== Uncharacterized protein (PF3D7_0706500) in Plasmodium falciparum [C0H4L6] ==

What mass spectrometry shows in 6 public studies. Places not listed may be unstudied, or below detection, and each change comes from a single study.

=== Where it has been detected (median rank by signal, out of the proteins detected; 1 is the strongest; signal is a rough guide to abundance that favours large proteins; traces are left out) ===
• gametocytes	rank 380 of 4300 (1 study)
• cultured cells	rank 520 of 3800 (2 studies, 490 to 540)
• asexual blood stage (Plasmodium falciparum with Homo sapiens)	rank 910 of 5900 (1 study)
• cultured cells (Plasmodium falciparum with Homo sapiens)	rank 810 of 2500 (1 study)

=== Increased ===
• Plasmodium falciparum parasites in cultured human red blood cells, whole cell lysate | GID1 knockout vs wild type | 1.5x (n=5)
• Plasmodium falciparum parasites in cultured human red blood cells, whole cell lysate | GID2 knockout vs wild type | 1.7x (n=5)

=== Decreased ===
• Plasmodium falciparum gametocytes in cultured human red blood cells | GD1 knockout vs wild type, day 5 | 1.7x (n=5)

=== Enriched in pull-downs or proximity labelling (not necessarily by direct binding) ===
• GFP-trap pull-downs from nuclear extract of mixed-stage asexual Plasmodium falciparum 3D7 parasites | PF3D7_0306100-GFP pull-down vs control beads | 2x (n=4)
• streptavidin pull-downs from Plasmodium falciparum 3D7-iGP stage III gametocytes grown in human erythrocytes | SPM3-BirA*-GFP pull-down vs parental control pull-down | 3.3x (n=3)